# Plasmodium falciparum U4/U6 small nuclear ribonucleoprotein PRP3, putative (PF3D7_1309300)

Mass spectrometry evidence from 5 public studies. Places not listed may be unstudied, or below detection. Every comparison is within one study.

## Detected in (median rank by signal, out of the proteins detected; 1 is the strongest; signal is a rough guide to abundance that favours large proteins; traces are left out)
- cultured cells; no. 1200 of 3800 (2 studies)
- gametocytes; no. 1500 of 4300 (1 study)
- cultured cells (Plasmodium falciparum with Homo sapiens); no. 1600 of 2500 (1 study)
- stage V gametocytes; no. 1500 of 2300 (1 study)
- asexual blood stage (Plasmodium falciparum with Homo sapiens); no. 3500 of 5900 (1 study)